# ywqA – Putative ATP-dependent helicase/translocase YwqA, Bacillus subtilis [P94593]

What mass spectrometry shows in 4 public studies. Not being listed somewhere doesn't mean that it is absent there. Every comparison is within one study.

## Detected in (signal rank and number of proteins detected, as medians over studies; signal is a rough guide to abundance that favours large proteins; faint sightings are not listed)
cultured cells — rank 1200 of 1900 (2 studies, 950 to 1400)
pellicle biofilm — rank 1400 of 2500 (1 study)

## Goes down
Bacillus subtilis PY79 cells with clean deletion of rsbRA-rsbS and all other stressosome components; 3% ethanol (60 min) vs untreated, in stressosome deletion strain: 1.5x (n=3)
pellicle biofilm of Bacillus subtilis NCIB 3610; 20 h vs 8 h of biofilm growth: 2.1x (n=3)